Title: PF3D7_1037600 – DNA 3'-5' helicase, Plasmodium falciparum

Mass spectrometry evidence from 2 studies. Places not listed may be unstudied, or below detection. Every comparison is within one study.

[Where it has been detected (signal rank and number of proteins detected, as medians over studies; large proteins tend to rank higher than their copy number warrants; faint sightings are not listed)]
gametocytes  rank 2100 of 4300 (1 study)
asexual blood stage (Plasmodium falciparum with Homo sapiens)  rank 2700 of 5900 (1 study)
cultured cells  rank 2500 of 4100 (1 study)

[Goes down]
DPL deletion vs wild type, day 12 — Plasmodium falciparum IGP2 gametocytes in cultured human red blood cells — 1.7x (n=4)